Cfl2 – Cofilin-2 in Mus musculus (entries 1 to 208 of 416)

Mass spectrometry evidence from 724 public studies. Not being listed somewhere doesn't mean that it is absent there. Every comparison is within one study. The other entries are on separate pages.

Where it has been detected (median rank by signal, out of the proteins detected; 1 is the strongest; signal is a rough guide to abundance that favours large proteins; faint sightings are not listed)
- mini-oocytes  no. 37 of 6000 (1 study)
- full-grown oocytes  no. 62 of 3200 (2 studies, 31 to 92)
- kidney glomerulus  no. 100 of 8800 (1 study)
- large intestine  no. 97 of 7300 (1 study)
- germinal vesicle oocytes  no. 77 of 3800 (2 studies, 75 to 79)
- muscle-tendon junction  no. 94 of 3400 (1 study)
- granulosa cells  no. 110 of 3200 (1 study)
- metaphase II oocytes  no. 83 of 1600 (1 study)
- rectus femoris muscle  no. 110 of 2700 (1 study)
- 1-cell embryo  no. 100 of 2000 (2 studies, 87 to 120)
- Th17 cells  no. 130 of 3100 (1 study)
- gonadal adipose tissue  no. 190 of 6400 (1 study)
- skeletal muscle  no. 140 of 3000 (18 studies, middle half 99 to 180)
- muscle  no. 150 of 3500 (3 studies, 110 to 210)
- 2-cell embryo  no. 110 of 1800 (2 studies, 98 to 130)
- extensor digitorum longus muscle  no. 160 of 3400 (2 studies, 130 to 180)
- peripheral nerve  no. 150 of 2900 (1 study)
- MII oocytes  no. 170 of 3800 (4 studies, 82 to 310)
- C2C12 myotubes  no. 180 of 3800 (3 studies, 76 to 270)
- brainstem  no. 210 of 5000 (2 studies, 74 to 340)
- quadriceps muscle  no. 180 of 3100 (3 studies, 140 to 200)
- soleus muscle  no. 180 of 2700 (7 studies, 91 to 230)
- flexor digitorum brevis muscle  no. 140 of 1700 (1 study)
- hematopoietic progenitor cells  no. 290 of 6600 (1 study)
- oocytes  no. 170 of 2000 (8 studies, middle half 150 to 220)
- pancreatic epithelial cells  no. 280 of 5400 (1 study)
- gastrocnemius muscle  no. 180 of 2300 (8 studies, middle half 120 to 210)
- diaphragm  no. 310 of 6100 (1 study)
- bone marrow  no. 320 of 6200 (3 studies, 250 to 2100)
- muscle stem cells  no. 300 of 5900 (2 studies, 230 to 380)
- 4-cell embryo  no. 170 of 1700 (4 studies, 120 to 260)
- left atrium  no. 300 of 5300 (2 studies, 220 to 380)
- 8-cell embryo  no. 180 of 1900 (4 studies, 120 to 350)
- late 2-cell embryo  no. 310 of 5200 (2 studies, 280 to 330)
- morula  no. 210 of 2400 (4 studies, 91 to 320)
- thoracic aorta  no. 380 of 7900 (1 study)
- left ventricle  no. 300 of 4700 (6 studies, 160 to 470)
- sciatic nerve  no. 330 of 5500 (6 studies, 150 to 820)
- tibialis anterior muscle  no. 200 of 1900 (4 studies, 130 to 230)
- stomach  no. 410 of 7700 (3 studies, 94 to 670)
- triceps brachii muscle  no. 210 of 2000 (1 study)
- right ventricle  no. 330 of 4800 (4 studies, 250 to 550)
- late 1-cell embryo  no. 340 of 5200 (2 studies, 300 to 390)
- right atrium  no. 360 of 5500 (2 studies, 290 to 430)
- oocytes and preimplantation embryos  no. 270 of 2600 (1 study)
- heart infarct border zone  no. 300 of 2900 (1 study)
- GT1-7 cells  no. 350 of 3700 (1 study)
- C2C12 cells  no. 460 of 6100 (2 studies, 220 to 690)
- cultured hippocampal neurons  no. 400 of 4400 (1 study)
- spinal cord  no. 360 of 3300 (6 studies, 220 to 490)
- renal proximal tubule cells  no. 300 of 2000 (1 study)
- heart  no. 390 of 3400 (37 studies, middle half 300 to 540)
- reticulocytes  no. 300 of 2000 (1 study)
- heart left ventricle  no. 350 of 2500 (8 studies, middle half 300 to 460)
- skeletal muscle fibers  no. 280 of 1700 (2 studies, 220 to 340)
- calvarial osteoblasts  no. 510 of 4800 (1 study)
- dorsal root ganglion  no. 650 of 7900 (3 studies, 460 to 2200)
- pancreatic cancer organoids  no. 530 of 5100 (1 study)
- forebrain  no. 510 of 4700 (2 studies, 410 to 610)
- aorta  no. 400 of 2800 (6 studies, 260 to 1700)
- hypothalamus  no. 480 of 3900 (9 studies, middle half 370 to 880)
- primary neurons  no. 550 of 5000 (2 studies, 450 to 650)
- glomeruli  no. 770 of 9700 (1 study)
- lung fibroblasts  no. 660 of 7100 (1 study)
- cardiac outflow tract  no. 640 of 6200 (1 study)
- cardiomyocytes  no. 330 of 1600 (4 studies, 200 to 460)
- cerebellum  no. 520 of 3600 (11 studies, middle half 450 to 580)
- embryonic cerebral cortex  no. 700 of 6200 (2 studies, 490 to 900)
- round spermatids  no. 700 of 6100 (2 studies, 570 to 830)
- frontal cortex  no. 590 of 4200 (3 studies, 360 to 600)
- pericytes  no. 650 of 5000 (1 study)
- neocortex  no. 670 of 5100 (1 study)
- cancer-associated fibroblasts  no. 710 of 5500 (1 study)
- tenocytes  no. 760 of 6200 (1 study)
- small intestine  no. 760 of 6000 (2 studies, 240 to 1300)
- lens fiber cells  no. 480 of 2300 (1 study)
- small cell lung cancer cells  no. 770 of 5700 (1 study)
- subcutaneous white adipose tissue  no. 840 of 6100 (3 studies, 170 to 980)
- superior mesenteric artery  no. 530 of 2400 (1 study)
- cortical neurons  no. 750 of 4900 (9 studies, middle half 620 to 1000)
- epididymal white adipose tissue  no. 760 of 4800 (5 studies, 690 to 1600)
- brain  no. 750 of 4700 (44 studies, middle half 590 to 1100)
- lung adenocarcinoma cells  no. 820 of 5500 (1 study)
- motor cortex  no. 500 of 2100 (1 study)
- Th2 cells  no. 930 of 7100 (1 study)
- medial prefrontal cortex  no. 550 of 2400 (1 study)
- mIMCD-3 cells  no. 790 of 5100 (2 studies, 580 to 1000)
- tendon  no. 610 of 3000 (2 studies, 260 to 960)
- testis  no. 840 of 5500 (8 studies, middle half 750 to 1100)
- spermatocytes  no. 950 of 7000 (1 study)
- striatum  no. 780 of 4700 (11 studies, middle half 560 to 1000)
- subcutaneous adipose tissue  no. 900 of 6200 (2 studies, 890 to 900)
- neural progenitor cells  no. 790 of 4600 (2 studies, 740 to 830)
- thalamus  no. 830 of 5200 (2 studies, 560 to 1100)
- cerebral cortex  no. 780 of 4400 (16 studies, middle half 560 to 1000)
- neuroblastoma tumor  no. 1100 of 8200 (2 studies, 380 to 1700)
- circle of Willis  no. 740 of 4000 (1 study)
- small mesenteric artery  no. 390 of 1100 (1 study)
- back skin  no. 720 of 3600 (1 study)
- Purkinje cells  no. 620 of 2600 (1 study)
- Pfa1 cells  no. 760 of 4100 (1 study)
- corpus callosum  no. 860 of 5100 (2 studies, 560 to 1200)
- midbrain  no. 860 of 5100 (1 study)
- iKras PDAC cells  no. 870 of 5100 (1 study)
- spinal cord stem cell cultures  no. 860 of 4900 (1 study)
- blastocyst  no. 810 of 4200 (5 studies, 330 to 1200)
- prefrontal cortex  no. 950 of 5600 (4 studies, 840 to 1300)
- dentate gyrus  no. 780 of 3800 (2 studies, 280 to 1300)
- middle cerebral artery  no. 420 of 1100 (1 study)
- nucleus pulposus  no. 850 of 4300 (1 study)
- spinal cord neural stem cells  no. 950 of 5400 (1 study)
- visceral adipose tissue  no. 1000 of 6300 (2 studies, 970 to 1100)
- hippocampal graft (Homo sapiens with Mus musculus)  no. 1200 of 7600 (1 study)
- lung  no. 980 of 5400 (20 studies, middle half 860 to 1400)
- C2C12 myoblasts  no. 550 of 1700 (1 study)
- embryo head  no. 1200 of 7400 (1 study)
- liver sinusoidal endothelial cells  no. 1100 of 6500 (1 study)
- NIH-3T3 cells  no. 890 of 4300 (9 studies, middle half 490 to 970)
- colon  no. 790 of 3300 (12 studies, middle half 630 to 870)
- neural stem cells  no. 830 of 3700 (4 studies, 710 to 1900)
- primary myoblasts  no. 970 of 5000 (2 studies, 860 to 1100)
- hippocampus  no. 890 of 4100 (45 studies, middle half 700 to 1100)
- medial forebrain bundle  no. 540 of 1500 (1 study)
- cecum  no. 920 of 4200 (1 study)
- cochlea  no. 510 of 1300 (1 study)
- skin fibroblasts  no. 1000 of 5400 (1 study)
- B16-F10 cells  no. 1200 of 7400 (1 study)
- blood plasma  no. 630 of 1900 (2 studies, 330 to 940)
- ventral mesencephalon  no. 560 of 1500 (1 study)
- cortical astrocytes  no. 900 of 3900 (2 studies, 580 to 1200)
- embryonic fibroblasts  no. 1000 of 5000 (25 studies, middle half 610 to 1100)
- brain endothelial cells  no. 960 of 4300 (5 studies, 540 to 1600)
- prostate  no. 810 of 3100 (2 studies, 750 to 880)
- muscle satellite cells  no. 760 of 2700 (1 study)
- Y1 cells  no. 870 of 3400 (1 study)
- pancreatic cancer cells  no. 1300 of 7100 (1 study)
- bEnd.3 cells  no. 1100 of 5300 (2 studies, 730 to 1500)
- cortical cultures  no. 970 of 4200 (1 study)
- somites  no. 1300 of 7500 (1 study)
- skin  no. 1100 of 5500 (2 studies, 580 to 1700)
- cortex  no. 760 of 2500 (5 studies, 340 to 1000)
- aortic root  no. 740 of 2400 (1 study)
- rod photoreceptors  no. 490 of 1100 (1 study)
- ovary  no. 1300 of 6900 (2 studies, 410 to 2100)
- intestine  no. 1300 of 7600 (3 studies, 1300 to 3100)
- brown adipose tissue  no. 940 of 3800 (12 studies, middle half 660 to 1200)
- CLU177 cells  no. 990 of 4100 (1 study)
- embryo  no. 1100 of 5400 (2 studies, 240 to 2000)
- anterior presomitic mesoderm  no. 1400 of 7500 (1 study)
- astrocytes  no. 1300 of 6800 (2 studies, 760 to 1900)
- liver  no. 1100 of 4800 (89 studies, middle half 820 to 1400)
- mixed forebrain culture  no. 930 of 3300 (1 study)
- colon (Mus musculus with Citrobacter rodentium)  no. 1100 of 4700 (1 study)
- ventral tegmental area  no. 940 of 3200 (1 study)
- olfactory bulb  no. 1000 of 3600 (3 studies, 680 to 1200)
- cortico-hippocampal neurons  no. 1000 of 3800 (1 study)
- caudate putamen  no. 640 of 1500 (1 study)
- MPC3 cells  no. 840 of 2500 (1 study)
- forepaw  no. 980 of 3500 (1 study)
- cortical projection neurons  no. 660 of 1400 (1 study)
- hepatoma cells  no. 1600 of 8600 (1 study)
- nucleus accumbens  no. 720 of 1700 (4 studies, 600 to 740)
- paw skin  no. 1500 of 6900 (2 studies, 1100 to 1800)
- mesangial cells  no. 1100 of 3500 (1 study)
- posterior presomitic mesoderm  no. 1500 of 7400 (1 study)
- NCU10K cells  no. 1100 of 3600 (1 study)
- cortical cultures (Mus musculus with Human alphaherpesvirus 1)  no. 1200 of 4100 (1 study)
- adipose tissue  no. 1500 of 6500 (1 study)
- intestinal crypts  no. 1200 of 4100 (1 study)
- pancreatic islets  no. 1600 of 7200 (4 studies, 1200 to 2400)
- cerebrospinal fluid  no. 860 of 1900 (3 studies, 740 to 910)
- B16 cells  no. 1500 of 5600 (1 study)
- Hepa 1-6 cells  no. 1600 of 6100 (2 studies, 1100 to 2000)
- retinal progenitor cells  no. 1400 of 4700 (1 study)
- hippocampal neurons  no. 1700 of 7300 (2 studies, 1200 to 2300)
- cultured microglia  no. 1700 of 7000 (1 study)
- 3T3-L1 adipocytes  no. 1100 of 3000 (1 study)
- hippocampal slice culture  no. 860 of 1800 (1 study)
- head  no. 1600 of 5800 (1 study)
- kidney  no. 1500 of 5100 (25 studies, middle half 1100 to 1800)
- aortic arch  no. 920 of 1900 (2 studies, 820 to 1000)
- hepatocytes  no. 1700 of 6600 (3 studies, 830 to 2000)
- spermatogonia  no. 1600 of 5900 (2 studies, 1200 to 2000)
- podocytes  no. 1600 of 5500 (2 studies, 820 to 2300)
- MH22a cells  no. 1700 of 6300 (1 study)
- kidney tubules  no. 1700 of 6100 (2 studies, 1500 to 1800)
- reprogrammed hepatocytes  no. 1300 of 3800 (1 study)
- TtT/GF cells  no. 960 of 2000 (1 study)
- inhibitory forebrain neurons  no. 1300 of 3800 (1 study)
- Pfa1 embryonic fibroblasts  no. 980 of 1900 (1 study)
- suprachiasmatic nucleus  no. 870 of 1500 (1 study)
- neural retina  no. 1800 of 6200 (2 studies, 1700 to 1900)
- hippocampal CA pyramidal cell layer  no. 1400 of 3800 (1 study)
- glomerulus  no. 1500 of 4200 (5 studies, 460 to 2400)
- cortical GFP-negative cells  no. 1500 of 3900 (2 studies, 1300 to 1600)
- MIN6 cells  no. 1800 of 5600 (2 studies, 720 to 2800)
- urine  no. 1100 of 2000 (1 study)
- lung tumor  no. 1700 of 5000 (2 studies, 1500 to 1900)
- MEF cells  no. 1700 of 5100 (1 study)
- lymph node fibroblastic reticular cells  no. 1300 of 2800 (1 study)
- CGR8 cells  no. 1900 of 6000 (1 study)
- forebrain excitatory neurons  no. 1700 of 4700 (1 study)
- pluripotent stem cells  no. 2100 of 7000 (1 study)
- AML12 cells  no. 1600 of 4100 (3 studies, 1200 to 1800)
- mammary tumor cells  no. 1300 of 2800 (2 studies, 1100 to 1500)
- kidney cortex  no. 1100 of 1800 (1 study)
- E0771 cells  no. 2000 of 6000 (1 study)
- jejunum  no. 1900 of 5400 (3 studies, 1400 to 2100)